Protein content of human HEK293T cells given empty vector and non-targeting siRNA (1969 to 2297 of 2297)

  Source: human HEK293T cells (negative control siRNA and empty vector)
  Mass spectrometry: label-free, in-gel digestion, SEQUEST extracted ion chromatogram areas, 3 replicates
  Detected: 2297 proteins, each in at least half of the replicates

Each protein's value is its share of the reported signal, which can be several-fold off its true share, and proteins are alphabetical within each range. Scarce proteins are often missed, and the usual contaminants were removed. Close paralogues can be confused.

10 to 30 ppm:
gene_name,protein_name
AAK1,AP2-associated protein kinase 1
ADNP,Activity-dependent neuroprotector homeobox protein
AGAP3,"Arf-GAP with GTPase, ANK repeat and PH domain-containing protein 3"
AGO2,Protein argonaute-2
AK3,"GTP:AMP phosphotransferase AK3, mitochondrial"
AKAP13,A-kinase anchor protein 13
AKAP9,A-kinase anchor protein 9
ANAPC1,Anaphase-promoting complex subunit 1
ANAPC4,Anaphase-promoting complex subunit 4
ANAPC5,Anaphase-promoting complex subunit 5
ANAPC7,Anaphase-promoting complex subunit 7
AP1S1,AP-1 complex subunit sigma-1A
APIP,Methylthioribulose-1-phosphate dehydratase
APOL2,Apolipoprotein L2
APPL1,DCC-interacting protein 13-alpha
ARAP1,"Arf-GAP with Rho-GAP domain, ANK repeat and PH domain-containing protein 1"
ARFGAP2,ADP-ribosylation factor GTPase-activating protein 2
ARFGEF1,Brefeldin A-inhibited guanine nucleotide-exchange protein 1
ARHGAP1,Rho GTPase-activating protein 1
ARID1A,AT-rich interactive domain-containing protein 1A
ARID3B,AT-rich interactive domain-containing protein 3B
ARIH1,E3 ubiquitin-protein ligase ARIH1
ARL2,ADP-ribosylation factor-like protein 2
ASCC3,Activating signal cointegrator 1 complex subunit 3
ASPH,Aspartyl/asparaginyl beta-hydroxylase
ATAD5,ATPase family AAA domain-containing protein 5
ATP11C,Phospholipid-transporting ATPase
AURKA,Aurora kinase A
BAZ2A,Bromodomain adjacent to zinc finger domain protein 2A
BCL2L13,Bcl-2-like protein 13
BCOR,BCL-6 corepressor
BID,BH3-interacting domain death agonist
C11orf31,Selenoprotein H
C9orf78,Splicing factor C9orf78
CAPN2,Calpain-2 catalytic subunit
CARS,"Cysteine--tRNA ligase, cytoplasmic"
CBL,E3 ubiquitin-protein ligase CBL
CCDC137,Coiled-coil domain-containing protein 137
CCDC88A,Girdin
CCNB1,G2/mitotic-specific cyclin-B1
CDC23,Cell division cycle protein 23 homolog
CENPF,Centromere protein F
CEP131,Centrosomal protein of 131 kDa
CEP170,Centrosomal protein of 170 kDa
CEP250,Centrosome-associated protein CEP250
CEP350,Centrosome-associated protein 350
CHLSN,Protein cholesin
CHTF18,Chromosome transmission fidelity protein 18 homolog
CHUK,Inhibitor of nuclear factor kappa-B kinase subunit alpha
CIZ1,Cip1-interacting zinc finger protein
CLCC1,Chloride channel CLIC-like protein 1
COPS5,COP9 signalosome complex subunit 5
CREBBP,CREB-binding protein
CRK,Adapter molecule crk
CRYZL1,Quinone oxidoreductase-like protein 1
CTDP1,RNA polymerase II subunit A C-terminal domain phosphatase
CTNNB1,Catenin beta-1
CTSD,Cathepsin D
CUL5,Cullin-5
CUX1,Homeobox protein cut-like 1
DCTN4,Dynactin subunit 4
DCUN1D1,DCN1-like protein 1
DHRS4,Dehydrogenase/reductase SDR family member 4
DPP9,Dipeptidyl peptidase 9
EDC3,Enhancer of mRNA-decapping protein 3
EFL1,Elongation factor-like GTPase 1
EHBP1,EH domain-binding protein 1
EMC3,ER membrane protein complex subunit 3
EP300,Histone acetyltransferase p300
EPS15,Epidermal growth factor receptor substrate 15
EPS15L1,Epidermal growth factor receptor substrate 15-like 1
EXOSC1,Exosome complex component CSL4
F8A1,40-kDa huntingtin-associated protein
FAH,Fumarylacetoacetase
FAM91A1,Protein FAM91A1
FANCD2,Fanconi anemia group D2 protein
FERMT2,Fermitin family homolog 2
FHIP2A,FHF complex subunit HOOK interacting protein 2A
FHOD1,FH1/FH2 domain-containing protein 1
FIP1L1,Pre-mRNA 3'-end-processing factor FIP1
FKBP15,FK506-binding protein 15
FLYWCH2,FLYWCH family member 2
FNBP4,Formin-binding protein 4
FNDC3A,Fibronectin type-III domain-containing protein 3A
FNTA,"Farnesyltransferase, CAAX box, alpha, isoform CRA_c"
FRYL,Protein furry homolog-like
FTSJ3,pre-rRNA 2'-O-ribose RNA methyltransferase FTSJ3
GADD45GIP1,Large ribosomal subunit protein mL64
GAK,Cyclin-G-associated kinase
GLMN,Glomulin
GOLGA4,Golgin subfamily A member 4
GOLGA5,Golgin subfamily A member 5
GTF2F1,General transcription factor IIF subunit 1
GTF3C4,General transcription factor 3C polypeptide 4
HACL1,2-hydroxyacyl-CoA lyase 1
HAUS6,HAUS augmin-like complex subunit 6
HELZ,Probable helicase with zinc finger domain
HIBCH,"3-hydroxyisobutyryl-CoA hydrolase, mitochondrial"
HIP1,Huntingtin-interacting protein 1
HM13,Signal peptide peptidase
HMOX1,Heme oxygenase 1
HS1BP3,HCLS1-binding protein 3
HSD17B11,Estradiol 17-beta-dehydrogenase 11
IFT27,Intraflagellar transport protein 27 homolog
ILVBL,Acetolactate synthase-like protein
INPPL1,"Phosphatidylinositol 3,4,5-trisphosphate 5-phosphatase 2"
INTS6,Integrator complex subunit 6
IQGAP2,Ras GTPase-activating-like protein IQGAP2
ISCA2,"Iron-sulfur cluster assembly 2 homolog, mitochondrial"
ITGA2,Integrin alpha-2
ITPA,Inosine triphosphate pyrophosphatase
ITSN1,Intersectin-1
KIF21A,Kinesin-like protein KIF21A
LPCAT1,Lysophosphatidylcholine acyltransferase 1
LRBA,Lipopolysaccharide-responsive and beige-like anchor protein
LRP1,Prolow-density lipoprotein receptor-related protein 1
LRRC41,Leucine-rich repeat-containing protein 41
LTN1,E3 ubiquitin-protein ligase listerin
MAN2B1,Lysosomal alpha-mannosidase
MAP4K4,Mitogen-activated protein kinase kinase kinase kinase 4
MCM3AP,Germinal-center associated nuclear protein
MED1,Mediator of RNA polymerase II transcription subunit 1
MED15,Mediator of RNA polymerase II transcription subunit 15
MED25,Mediator of RNA polymerase II transcription subunit 25
MEPCE,7SK snRNA methylphosphate capping enzyme
MGA,MAX gene-associated protein
MGST1,Microsomal glutathione S-transferase 1
MICAL3,[F-actin]-monooxygenase MICAL3
MKL1,MKL/myocardin-like protein 1
MON2,Protein MON2 homolog
MRPL21,Large ribosomal subunit protein bL21m
MRPL22,Large ribosomal subunit protein uL22m
MRPL53,Large ribosomal subunit protein mL53
MSTO1,Protein misato homolog 1
MTFP1,Mitochondrial fission process protein 1
MTOR,Serine/threonine-protein kinase mTOR
MTR,Methionine synthase
MYO18A,Unconventional myosin-XVIIIa
MYO1B,Unconventional myosin-Ib
MYO1C,Unconventional myosin-Ic
MZT2B,Mitotic-spindle organizing protein 2B
NAA20,N-alpha-acetyltransferase 20
NCAM1,Neural cell adhesion molecule 1
NCAPG2,Condensin-2 complex subunit G2
NCBP2,Nuclear cap-binding protein subunit 2
NDUFA12,NADH dehydrogenase [ubiquinone] 1 alpha subcomplex subunit 12
NDUFS6,"NADH dehydrogenase [ubiquinone] iron-sulfur protein 6, mitochondrial"
NF1,Neurofibromin
NFRKB,Nuclear factor related to kappa-B-binding protein
NOP58,Nucleolar protein 58
NOSIP,Nitric oxide synthase-interacting protein
NT5C2,Cytosolic purine 5'-nucleotidase
NUCB1,Nucleobindin-1
NUP85,Nuclear pore complex protein Nup85
ORC3,Origin recognition complex subunit 3
OSBPL11,Oxysterol-binding protein-related protein 11
OTULIN,Ubiquitin thioesterase otulin
P3H3,Prolyl 3-hydroxylase 3
PANK4,Pantothenate kinase 4
PARG,Poly(ADP-ribose) glycohydrolase
PATL1,Protein PAT1 homolog 1
PCYT2,Ethanolamine-phosphate cytidylyltransferase
PDCL3,Phosducin-like protein 3
PDE6D,"Retinal rod rhodopsin-sensitive cGMP 3',5'-cyclic phosphodiesterase subunit delta"
PHC1,Polyhomeotic-like protein 1
PHF5A,PHD finger-like domain-containing protein 5A
PHF6,PHD finger protein 6
PHF8,Histone lysine demethylase PHF8
PI4KA,Phosphatidylinositol 4-kinase alpha
PIK3C2A,Phosphatidylinositol 4-phosphate 3-kinase C2 domain-containing subunit alpha
PIK3R4,Phosphoinositide 3-kinase regulatory subunit 4
PKP2,Plakophilin-2
POLR1A,DNA-directed RNA polymerase I subunit RPA1
POLR1B,DNA-directed RNA polymerase I subunit RPA2
POLR1G,DNA-directed RNA polymerase I subunit RPA34
PPIP5K2,Inositol hexakisphosphate and diphosphoinositol-pentakisphosphate kinase 2
PPP6R2,Serine/threonine-protein phosphatase 6 regulatory subunit 2
PRP4K,Serine/threonine-protein kinase PRP4 homolog
PRRC2B,Protein PRRC2B
PTGR3,Prostaglandin reductase 3
PTPN11,Tyrosine-protein phosphatase non-receptor type 11
PTPN23,Tyrosine-protein phosphatase non-receptor type 23
QNG1,Queuosine 5'-phosphate N-glycosylase/hydrolase
RAB11FIP1,Rab11 family-interacting protein 1
RAB13,Ras-related protein Rab-13
RAB32,Ras-related protein Rab-32
RABGGTA,Geranylgeranyl transferase type-2 subunit alpha
RALGAPA1,Ral GTPase-activating protein subunit alpha-1
RANBP9,Ran-binding protein 9
RBBP6,E3 ubiquitin-protein ligase RBBP6
RBM28,RNA-binding protein 28
RDH13,Retinol dehydrogenase 13
RECQL,ATP-dependent DNA helicase Q1
RELA,RELA protein
RELCH,RAB11-binding protein RELCH
REPIN1,Replication initiator 1
REPS1,RalBP1-associated Eps domain-containing protein 1
RHEB,GTP-binding protein Rheb
RIOK1,Serine/threonine-protein kinase RIO1
RNASEH2B,Ribonuclease H2 subunit B
RNF138,E3 ubiquitin-protein ligase RNF138
RNF213,E3 ubiquitin-protein ligase RNF213
ROCK1,Rho-associated protein kinase 1
RPAP1,RNA polymerase II-associated protein 1
RPAP2,Putative RNA polymerase II subunit B1 CTD phosphatase RPAP2
RPL18A,60S ribosomal protein L18a
RPP30,Ribonuclease P protein subunit p30
RPS6KA1,Ribosomal protein S6 kinase
SBNO1,Protein strawberry notch homolog 1
SCFD2,Sec1 family domain-containing protein 2
SCRN1,Secernin-1
SCYL1,N-terminal kinase-like protein
SEC24A,Protein transport protein Sec24A
SEH1L,Nucleoporin SEH1
SETD1A,Histone-lysine N-methyltransferase SETD1A
SKIC2,Superkiller complex protein 2
SLC12A2,Solute carrier family 12 member 2
SLC25A22,Mitochondrial glutamate carrier 1
SLC4A7,Anion exchange protein
SLC7A5,Large neutral amino acids transporter small subunit 1
SLIT2,Slit homolog 2 protein
SLK,STE20-like serine/threonine-protein kinase
SMG1,Serine/threonine-protein kinase SMG1
SORD,Sorbitol dehydrogenase
SPAG5,Sperm-associated antigen 5
SPC24,Kinetochore protein Spc24
SRCAP,Helicase SRCAP
SRSF4,Serine/arginine-rich-splicing factor 4
STIM1,Stromal interaction molecule 1
STRN3,Striatin-3
STX18,Syntaxin-18
STX5,Syntaxin-5
SUZ12,Polycomb protein SUZ12
TAF6L,TAF6-like RNA polymerase II p300/CBP-associated factor-associated factor 65 kDa subunit 6L
TAOK1,Serine/threonine-protein kinase TAO1
TASOR,Protein TASOR
TBCD,Tubulin-specific chaperone D
TCAF1,TRPM8 channel-associated factor 1
TCEB2,"Transcription elongation factor B (SIII), polypeptide 2 (18kDa, elongin B), isoform CRA_b"
THUMPD3,tRNA (guanine(6)-N(2))-methyltransferase THUMP3
TIMM10B,Mitochondrial import inner membrane translocase subunit Tim10 B
TMF1,TATA element modulatory factor
TONSL,Tonsoku-like protein
TPX2,Targeting protein for Xklp2
TRIP10,Cdc42-interacting protein 4
TRIP6,Thyroid receptor-interacting protein 6
TRMT1L,tRNA (guanine(27)-N(2))-dimethyltransferase
TUBGCP3,Gamma-tubulin complex component 3
TYMS,Thymidylate synthase
UBA5,Ubiquitin-like modifier-activating enzyme 5
UBE3A,Ubiquitin-protein ligase E3A
UCHL5,Ubiquitin carboxyl-terminal hydrolase isozyme L5
USP15,Ubiquitin carboxyl-terminal hydrolase 15
VCPIP1,Deubiquitinating protein VCPIP1
VIRMA,Protein virilizer homolog
WAPL,Wings apart-like protein homolog
WASF2,Actin-binding protein WASF2
WASHC5,WASH complex subunit 5
WDR11,WD repeat-containing protein 11
WDR3,WD repeat-containing protein 3
WDR36,WD repeat-containing protein 36
WFS1,Wolframin
XRN1,5'-3' exoribonuclease 1
ZNF318,Zinc finger protein 318
ZNF512,Zinc finger protein 512

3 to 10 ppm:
gene_name,name
ANLN,Anillin
APC,Adenomatous polyposis coli protein
ARID2,AT-rich interactive domain-containing protein 2
ASCC2,Activating signal cointegrator 1 complex subunit 2
ATG2A,Autophagy-related protein 2 homolog A
ATM,Serine-protein kinase ATM
BCR,Breakpoint cluster region protein
BMS1,Ribosome biogenesis protein BMS1 homolog
BPTF,Nucleosome-remodeling factor subunit BPTF
CDK5RAP2,CDK5 regulatory subunit-associated protein 2
CNOT9,CCR4-NOT transcription complex subunit 9
COL14A1,Collagen alpha-1(XIV) chain
COMMD4,COMM domain-containing protein 4
CRYBG3,Very large A-kinase anchor protein
DHX8,ATP-dependent RNA helicase DHX8
DOCK11,Dedicator of cytokinesis protein 11
ERMP1,Endoplasmic reticulum metallopeptidase 1
GLYR1,Putative oxidoreductase GLYR1
HEATR5B,HEAT repeat-containing protein 5B
INCENP,Inner centromere protein
INF2,Inverted formin-2
ITCH,E3 ubiquitin-protein ligase Itchy homolog
KAT6A,Histone acetyltransferase KAT6A
KIAA1671,Uncharacterized protein KIAA1671
KIF20B,Kinesin-like protein KIF20B
LOC102724159,Protein LOC102724159
MED12,Mediator of RNA polymerase II transcription subunit 12
MORC2,ATPase MORC2
MRPL32,Large ribosomal subunit protein bL32m
MYCBP2,E3 ubiquitin-protein ligase MYCBP2
NACC1,Nucleus accumbens-associated protein 1
NBAS,NBAS subunit of NRZ tethering complex
NCOA6,Nuclear receptor coactivator 6
NCOR1,Nuclear receptor corepressor 1
PAK4,Serine/threonine-protein kinase PAK 4
PAXX,Protein PAXX
PLXNA1,Plexin-A1
PLXNB2,Plexin-B2
PPOX,Protoporphyrinogen oxidase
RANGRF,Ran guanine nucleotide release factor
RFX1,MHC class II regulatory factor RFX1
SACS,Sacsin
SAMD4B,Protein Smaug homolog 2
SHCBP1,SHC SH2 domain-binding protein 1
SHPRH,E3 ubiquitin-protein ligase SHPRH
SMARCAD1,SWI/SNF-related matrix-associated actin-dependent regulator of chromatin subfamily A containing DEAD/H box 1
SMC6,Structural maintenance of chromosomes protein 6
SPAG7,Sperm-associated antigen 7
SYNE2,Nesprin-2
TMTC3,Protein O-mannosyl-transferase TMTC3
TRIM24,Transcription intermediary factor 1-alpha
TUT4,Terminal uridylyltransferase 4
UBE4B,Ubiquitin conjugation factor E4 B
USP19,Ubiquitin carboxyl-terminal hydrolase 19
USP34,Ubiquitin carboxyl-terminal hydrolase 34
WDR62,WD repeat-containing protein 62
YPEL5,Protein yippee-like 5
ZC3H13,Zinc finger CCCH domain-containing protein 13
ZFC3H1,Zinc finger C3H1 domain-containing protein
ZFYVE16,Zinc finger FYVE domain-containing protein 16

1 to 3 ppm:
gene,name
CLPTM1,Cleft lip and palate transmembrane protein 1
FOCAD,Focadhesin
HECTD4,Probable E3 ubiquitin-protein ligase HECTD4
THADA,Thyroid adenoma-associated protein